# Proteome of human mesenchymal stem cells at the start of adipogenic induction (1 to 272 of 6259)

Human mesenchymal stem cells were collected at day 0 of an adipogenic differentiation protocol, without CDK4 inhibitor, and analysed by multiplexed total proteomics. These cells are the uncommitted, proliferating starting point from which fat cells are later induced.

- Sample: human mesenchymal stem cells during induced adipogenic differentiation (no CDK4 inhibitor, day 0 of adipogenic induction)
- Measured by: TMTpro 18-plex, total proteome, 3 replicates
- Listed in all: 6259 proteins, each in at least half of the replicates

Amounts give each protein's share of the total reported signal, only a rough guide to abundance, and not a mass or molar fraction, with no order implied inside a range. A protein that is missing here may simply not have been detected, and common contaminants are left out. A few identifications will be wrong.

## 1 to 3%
gene	protein
AHNAK	Neuroblast differentiation-associated protein AHNAK

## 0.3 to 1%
gene	protein_name
COL6A3	Collagen alpha-3(VI) chain
DYNC1H1	Cytoplasmic dynein 1 heavy chain 1
EEF2	Elongation factor 2
MAP4	Microtubule-associated protein 4
MYH9	Myosin-9
PLEC	Plectin
RRBP1	Ribosome-binding protein 1
VIM	Vimentin

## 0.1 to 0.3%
gene	name
ACLY	ATP-citrate synthase
AHNAK2	Protein AHNAK2
AKAP12	A-kinase anchor protein 12
ANPEP	Aminopeptidase N
ANXA1	Annexin A1
ANXA2	Annexin A2
ARPC2	Actin-related protein 2/3 complex subunit 2
ATP5F1A	ATP synthase F(1) complex subunit alpha, mitochondrial
CALD1	Caldesmon
CALU	Calumenin
CCT2	T-complex protein 1 subunit beta
CCT5	T-complex protein 1 subunit epsilon
CCT8	T-complex protein 1 subunit theta
CEP170	Centrosomal protein of 170 kDa
CKAP4	Cytoskeleton-associated protein 4
CLTC	Clathrin heavy chain 1
COL6A1	Collagen alpha-1(VI) chain
COL6A2	Collagen alpha-2(VI) chain
COPA	Coatomer subunit alpha
COPB2	Coatomer subunit beta'
COPG1	Coatomer subunit gamma-1
DDX21	Nucleolar RNA helicase 2
DST	Dystonin
EEA1	Early endosome antigen 1
EPRS1	Bifunctional glutamate/proline--tRNA ligase
FASN	Fatty acid synthase
FBN1	Fibrillin-1
FLNA	Filamin-A
FLNB	Filamin-B
FLNC	Filamin-C
FN1	Fibronectin
GAPDH	Glyceraldehyde-3-phosphate dehydrogenase
GARS1	Glycine--tRNA ligase
GCN1	Stalled ribosome sensor GCN1
GOLGA4	Golgin subfamily A member 4
GOLGB1	Golgin subfamily B member 1
HDLBP	Vigilin
HSP90AA1	Heat shock protein HSP 90-alpha
HSP90AB1	Heat shock protein HSP 90-beta
HSP90B1	Endoplasmin
HSPA5	Endoplasmic reticulum chaperone BiP
HSPA8	Heat shock cognate 71 kDa protein
HSPA9	Stress-70 protein, mitochondrial
HSPD1	60 kDa heat shock protein, mitochondrial
HSPG2	Basement membrane-specific heparan sulfate proteoglycan core protein
IQGAP1	Ras GTPase-activating-like protein IQGAP1
KIF5B	Kinesin-1 heavy chain
KTN1	Kinectin
LAMB1	Laminin subunit beta-1
LAMC1	Laminin subunit gamma-1
LGALS1	Galectin-1
LMNA	Prelamin-A/C
LRP1	Prolow-density lipoprotein receptor-related protein 1
LRPPRC	Leucine-rich PPR motif-containing protein, mitochondrial
MACF1	Microtubule-actin cross-linking factor 1, isoforms 1/2/3/4/5
MAP1A	Microtubule-associated protein 1A
MAP1B	Microtubule-associated protein 1B
MVP	Major vault protein
MYOF	Myoferlin
NCL	Nucleolin
NES	Nestin
P4HB	Protein disulfide-isomerase
PDCD6IP	Programmed cell death 6-interacting protein
PDIA3	Protein disulfide-isomerase A3
PDIA4	Protein disulfide-isomerase A4
PKM	Pyruvate kinase PKM
PPIB	Peptidyl-prolyl cis-trans isomerase B
PRKDC	DNA-dependent protein kinase catalytic subunit
PRRC2C	Protein PRRC2C
PSMD2	26S proteasome non-ATPase regulatory subunit 2
RPN1	Dolichyl-diphosphooligosaccharide--protein glycosyltransferase subunit 1
RPS19	Small ribosomal subunit protein eS19
S100A10	Protein S100-A10
SERBP1	SERPINE1 mRNA-binding protein 1
SERPINH1	Serpin H1
SND1	Staphylococcal nuclease domain-containing protein 1
SPTAN1	Spectrin alpha chain, non-erythrocytic 1
SPTBN1	Spectrin beta chain, non-erythrocytic 1
STAT1	Signal transducer and activator of transcription 1-alpha/beta
STIP1	Stress-induced-phosphoprotein 1
TLN1	Talin-1
TPM4	Tropomyosin alpha-4 chain
TPR	Nucleoprotein TPR
UACA	Uveal autoantigen with coiled-coil domains and ankyrin repeats
UGGT1	UDP-glucose:glycoprotein glucosyltransferase 1
USO1	General vesicular transport factor p115
VCL	Vinculin
VCP	Transitional endoplasmic reticulum ATPase
WDR1	WD repeat-containing protein 1
XRCC5	X-ray repair cross-complementing protein 5
YWHAZ	14-3-3 protein zeta/delta

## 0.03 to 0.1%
gene	protein
AARS1	Alanine--tRNA ligase, cytoplasmic
ACTN4	Alpha-actinin-4
AKAP9	A-kinase anchor protein 9
ALDH1L2	Mitochondrial 10-formyltetrahydrofolate dehydrogenase
ANXA5	Annexin A5
ANXA6	Annexin A6
AP3B1	AP-3 complex subunit beta-1
ARCN1	Coatomer subunit delta
ASPH	Aspartyl/asparaginyl beta-hydroxylase
ATIC	Bifunctional purine biosynthesis protein ATIC
ATL3	Atlastin-3
ATP2A2	Sarcoplasmic/endoplasmic reticulum calcium ATPase 2
ATP5F1B	ATP synthase F(1) complex subunit beta, mitochondrial
BASP1	Brain acid soluble protein 1
BZW1	eIF5-mimic protein 2
CAD	Multifunctional protein CAD
CALR	Calreticulin
CAND1	Cullin-associated NEDD8-dissociated protein 1
CAPN2	Calpain-2 catalytic subunit
CAPZB	F-actin-capping protein subunit beta
CAST	Calpastatin
CCT3	T-complex protein 1 subunit gamma
CCT6A	T-complex protein 1 subunit zeta
CCT7	T-complex protein 1 subunit eta
CDC37	Hsp90 co-chaperone Cdc37
CFL1	Cofilin-1
CKAP5	Cytoskeleton-associated protein 5
CLIC4	Chloride intracellular channel protein 4
COL12A1	Collagen alpha-1(XII) chain
COPB1	Coatomer subunit beta
CSDE1	Cold shock domain-containing protein E1
CTNND1	Catenin delta-1
CTTN	Src substrate cortactin
DBN1	Drebrin
DCTN1	Dynactin subunit 1
DDX1	ATP-dependent RNA helicase DDX1
DDX3X	ATP-dependent RNA helicase DDX3X
DDX5	Probable ATP-dependent RNA helicase DDX5
DHX9	ATP-dependent RNA helicase A
DIAPH1	Protein diaphanous homolog 1
DPYSL2	Dihydropyrimidinase-related protein 2
EEF1A1	Elongation factor 1-alpha 1
EIF2S2	Eukaryotic translation initiation factor 2 subunit 2
EIF3A	Eukaryotic translation initiation factor 3 subunit A
EIF3B	Eukaryotic translation initiation factor 3 subunit B
EIF3CL	Eukaryotic translation initiation factor 3 subunit C-like protein
EIF4A1	Eukaryotic initiation factor 4A-I
EIF4B	Eukaryotic translation initiation factor 4B
EIF4G1	Eukaryotic translation initiation factor 4 gamma 1
EIF4G2	Eukaryotic translation initiation factor 4 gamma 2
EIF5B	Eukaryotic translation initiation factor 5B
ENO1	Alpha-enolase
ESYT1	Extended synaptotagmin-1
FABP5	Fatty acid-binding protein 5
FKBP10	Peptidyl-prolyl cis-trans isomerase FKBP10
FSCN1	Fascin
GANAB	Neutral alpha-glucosidase AB
GCC2	GRIP and coiled-coil domain-containing protein 2
GFPT1	Glutamine--fructose-6-phosphate aminotransferase [isomerizing] 1
GMPS	GMP synthase [glutamine-hydrolyzing]
GOLGA3	Golgin subfamily A member 3
GPI	Glucose-6-phosphate isomerase
HK1	Hexokinase-1
HNRNPA2B1	Heterogeneous nuclear ribonucleoproteins A2/B1
HNRNPC	Heterogeneous nuclear ribonucleoproteins C1/C2
HNRNPK	Heterogeneous nuclear ribonucleoprotein K
HNRNPM	Heterogeneous nuclear ribonucleoprotein M
HNRNPU	Heterogeneous nuclear ribonucleoprotein U
HNRNPUL2	Heterogeneous nuclear ribonucleoprotein U-like protein 2
HSPA4	Heat shock 70 kDa protein 4
HSPB1	Heat shock protein beta-1
HSPH1	Heat shock protein 105 kDa
HUWE1	E3 ubiquitin-protein ligase HUWE1
HYOU1	Hypoxia up-regulated protein 1
IARS1	Isoleucine--tRNA ligase, cytoplasmic
IDH1	Isocitrate dehydrogenase [NADP] cytoplasmic
IFI16	Gamma-interferon-inducible protein 16
IGF2R	Cation-independent mannose-6-phosphate receptor
ITGB1	Integrin beta-1
KPNB1	Importin subunit beta-1
LAP3	Cytosol aminopeptidase
LARS1	Leucine--tRNA ligase, cytoplasmic
LDHA	L-lactate dehydrogenase A chain
LIMA1	LIM domain and actin-binding protein 1
LMNB1	Lamin-B1
LMO7	LIM domain only protein 7
LRRC59	Leucine-rich repeat-containing protein 59
LRRFIP1	Leucine-rich repeat flightless-interacting protein 1
LTBP1	Latent-transforming growth factor beta-binding protein 1
MSN	Moesin
MTHFD1	C-1-tetrahydrofolate synthase, cytoplasmic
MX1	Interferon-induced GTP-binding protein Mx1
MYH10	Myosin-10
MYL6	Myosin light polypeptide 6
MYO1C	Unconventional myosin-Ic
MYO9B	Unconventional myosin-IXb
NPM1	Nucleophosmin
NUMA1	Nuclear mitotic apparatus protein 1
P4HA2	Prolyl 4-hydroxylase subunit alpha-2
PA2G4	Proliferation-associated protein 2G4
PAICS	Bifunctional phosphoribosylaminoimidazole carboxylase/phosphoribosylaminoimidazole succinocarboxamide synthetase
PDIA6	Protein disulfide-isomerase A6
PFN1	Profilin-1
PGAM1	Phosphoglycerate mutase 1
PGD	6-phosphogluconate dehydrogenase, decarboxylating
PLS3	Plastin-3
PML	Protein PML
PPFIBP1	Liprin-beta-1
PRDX1	Peroxiredoxin-1
PRDX6	Peroxiredoxin-6
PRPF8	Pre-mRNA-processing-splicing factor 8
PSAP	Prosaposin
PSMC2	26S proteasome regulatory subunit 7
PSMC4	26S proteasome regulatory subunit 6B
PSMD1	26S proteasome non-ATPase regulatory subunit 1
PYGB	Glycogen phosphorylase, brain form
RAI14	Ankycorbin
RARS1	Arginine--tRNA ligase, cytoplasmic
RCN1	Reticulocalbin-1
RNF213	E3 ubiquitin-protein ligase RNF213
RPL10A	Large ribosomal subunit protein uL1
RPL13	Large ribosomal subunit protein eL13
RPL15	Large ribosomal subunit protein eL15
RPL17	Large ribosomal subunit protein uL22
RPL23A	Large ribosomal subunit protein uL23
RPL3	Large ribosomal subunit protein uL3
RPL4	Large ribosomal subunit protein uL4
RPL6	Large ribosomal subunit protein eL6
RPL7	Large ribosomal subunit protein uL30
RPS11	Small ribosomal subunit protein uS17
RPS2	Small ribosomal subunit protein uS5
RPS3	Small ribosomal subunit protein uS3
RPS4X	Small ribosomal subunit protein eS4, X isoform
RPS6	Small ribosomal subunit protein eS6
RPS8	Small ribosomal subunit protein eS8
RPS9	Small ribosomal subunit protein uS4
RUVBL2	RuvB-like 2
S100A11	Protein S100-A11
SEC23A	Protein transport protein Sec23A
SEC31A	Protein transport protein Sec31A
SEPTIN2	Septin-2
SF3B1	Splicing factor 3B subunit 1
SFPQ	Splicing factor, proline- and glutamine-rich
SLK	STE20-like serine/threonine-protein kinase
SNRNP200	U5 small nuclear ribonucleoprotein 200 kDa helicase
SRPRA	Signal recognition particle receptor subunit alpha
SRRM2	Serine/arginine repetitive matrix protein 2
STMN1	Stathmin
SUPT16H	FACT complex subunit SPT16
SYNCRIP	Heterogeneous nuclear ribonucleoprotein Q
SYNE1	Nesprin-1
TAGLN2	Transgelin-2
TCP1	T-complex protein 1 subunit alpha
THRAP3	Thyroid hormone receptor-associated protein 3
TJP1	Tight junction protein 1
TKT	Transketolase
TMF1	TATA element modulatory factor
TNKS1BP1	182 kDa tankyrase-1-binding protein
TPP2	Tripeptidyl-peptidase 2
TRIP11	Thyroid receptor-interacting protein 11
TUBA1C	Tubulin alpha-1C chain
UBA1	Ubiquitin-like modifier-activating enzyme 1
UBR4	E3 ubiquitin-protein ligase UBR4
UGP2	UTP--glucose-1-phosphate uridylyltransferase
UTRN	Utrophin
VARS1	Valine--tRNA ligase
XPO1	Exportin-1
XRCC6	X-ray repair cross-complementing protein 6
YARS1	Tyrosine--tRNA ligase, cytoplasmic
YWHAE	14-3-3 protein epsilon
YWHAH	14-3-3 protein eta
YWHAQ	14-3-3 protein theta

Large cytoskeletal and scaffold proteins (AHNAK, plectin, myosin-9, vimentin, filamin-A, talin-1) lead the list, along with ER chaperones such as BiP, endoplasmin and protein disulfide-isomerase. Matrix proteins including collagen VI, fibronectin and fibrillin-1 rank high, in line with the fibroblast-like, matrix-secreting character of mesenchymal stromal cells.